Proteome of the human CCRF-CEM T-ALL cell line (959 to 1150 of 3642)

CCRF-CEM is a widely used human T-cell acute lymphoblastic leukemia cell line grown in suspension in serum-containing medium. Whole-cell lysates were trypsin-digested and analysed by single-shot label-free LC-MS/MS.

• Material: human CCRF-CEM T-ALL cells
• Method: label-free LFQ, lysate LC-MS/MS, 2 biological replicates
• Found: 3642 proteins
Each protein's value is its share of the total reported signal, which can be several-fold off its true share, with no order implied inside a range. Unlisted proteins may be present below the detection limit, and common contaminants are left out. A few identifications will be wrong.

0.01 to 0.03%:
symbol	accession
ABCF2	Q9UG63
ACO1/PDE2A	P21399
ACP1	P24666
AHCYL1	O43865
AIMP2	Q13155
AP2A1	O95782
ARF4	P18085
ARHGEF6	Q15052
ARPC3	O15145
ASF1A	Q9Y294
ATAD2	Q6PL18
ATOX1	O00244
ATP6V1B2/ATP6V1B1	P21281
ATPAF1	Q5TC12
CARHSP1	Q9Y2V2
CASP3	P42574
CBFB	Q13951
CD44	P16070
CD47	Q08722
CDK2	P24941
CELF2	O95319
CIAPIN1	Q6FI81
CLIC4	Q9Y696
CLTA	P09496
CNOT1	A5YKK6
CNPY2	Q9Y2B0
COPS3	Q9UNS2
CORO7/PAM16	P57737
CPT1A	P50416
CRKL	P46109
CSNK2A2	P19784
CTBP1	Q13363
CTNNBL1	Q8WYA6
DCTN1	Q14203
DEF6	Q9H4E7
DNAJB1	P25685
DNM1L	O00429
DOCK8	Q8NF50
DRG1	Q9Y295
DYNC1I2	Q13409
EDF1	O60869
EHD1	Q9H4M9
EIF4E	P06730
ETFB	P38117
FAM98B	Q52LJ0
GALNT2	Q10471
GAR1	Q9NY12
GATAD2B	Q8WXI9
GCN1	Q92616
GLRX	P35754
GNAS	P63092
GPX4	P36969
GRPEL1	Q9HAV7
GRSF1	Q12849
HMGN5	P82970
HSPBP1	Q9NZL4
HTATSF1	O43719
IDH3B	O43837
IGF2BP3	O00425
IPO4	Q8TEX9
ITM2A	O43736
ITPA	Q9BY32
KLC1	Q07866
KPNA4	O00629
LANCL1	O43813
LARP1/LARP1B	Q6PKG0
LASP1/NEBL	Q14847
LSM2	Q9Y333
LSP1	P33241
LYAR	Q9NX58
MBNL1	Q9NR56
ME2	P23368
METAP2	P50579
MOB1A	Q9H8S9
MRPL12	P52815
MTDH	Q86UE4
MTHFD1L	Q6UB35
NAA50	Q9GZZ1
NCAPG	Q9BPX3
NDUFAB1	O14561
NDUFS1	P28331
NRDC	O43847
NUP153	P49790
OGT	O15294
OXSR1	O95747
PAPSS1	O43252
PCLAF	Q15004
PCM1	Q15154
PDCD11	Q14690
PES1	O00541
PFDN2	Q9UHV9
PFKL	P17858
PGAM5	Q96HS1
PPA2	Q9H2U2
PPIH	O43447
PPIL1	Q9Y3C6
PPP2R1B	P30154
PPP6C	O00743
PRPF4	O43172
PRPF40A/PRPF40B	O75400
PSMB3	P49720
PSMB4	P28070
RB1	P06400
RBM4	Q9BWF3
RFC2	P35250
RFC3	P40938
RFC4	P35249
RRP1B	Q14684
RTRAF	Q9Y224
RUNX1	Q01196
SACM1L	Q9NTJ5
SART1	O43290
SEC31A	O94979
SERPINB1	P30740
SF3B5	Q9BWJ5
SF3B6	Q9Y3B4
SHMT1	P34896
SKIC8	Q9GZS3
SMARCE1	Q969G3
SNRPA	P09012
SNX3	O60493
SRP68	Q9UHB9
SRPK1/SRPK3	Q96SB4
SRSF5	Q13243
STAT1	P42224
STOML2	Q9UJZ1
SUMO1	P63165
SUPT6H	Q7KZ85
TAF15	Q92804
TBL1XR1	Q9BZK7
TECR	Q9NZ01
TIAL1	Q01085
TOMM40	O96008
TOMM70	O94826
TPX2	Q9ULW0
TRBC2/TRBC1	A0A5B9
TRMT112	Q9UI30
TTC1	Q99614
TXLNA	P40222
UBR4	Q5T4S7
UCHL3	P15374
VPS4B	O75351
WDR12	Q9GZL7
WDR5	P61964
XPNPEP1	Q9NQW7
XPOT	O43592
ZC3HAV1	Q7Z2W4
ZC3HAV1L	Q96H79
ZFR	Q96KR1
ZNF326	Q5BKZ1

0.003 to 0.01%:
gene	protein_id
ABCD3	P28288
BRIX1	Q8TDN6
BZW2	Q9Y6E2
CHCHD3	Q9NX63
CPSF3	Q9UKF6
DDX23	Q9BUQ8
ERP44	Q9BS26
GBE1	Q04446
GEMIN5	Q8TEQ6
GTSF1	Q8WW33
HDAC2	Q92769
HSD17B4	P51659
IARS2	Q9NSE4
ISYNA1	Q9NPH2
JPT2	Q9H910
LUC7L3	O95232
M6PR	P20645
MACF1	Q9UPN3
MAP2K1	Q02750
MCMBP	Q9BTE3
NDUFA8	P51970
NUP98	P52948
PAG1	Q9NWQ8
PDE12	Q6L8Q7
PPIF	P30405
PPP1CB	P62140
PSMA2	P25787
RNASEH2A	O75792
RPL39P5/RPL39	Q59GN2
RPRD1B	Q9NQG5
SEC23B	Q15437
SEC24C	P53992
SLC16A1	P53985
SMNDC1	O75940
SMS	P52788
STAG2/STAG3	Q8N3U4
STT3B	Q8TCJ2
TBCB	Q99426
THOP1	P52888
TOR1AIP1	Q5JTV8
WDR43	Q15061
YTHDF2	Q9Y5A9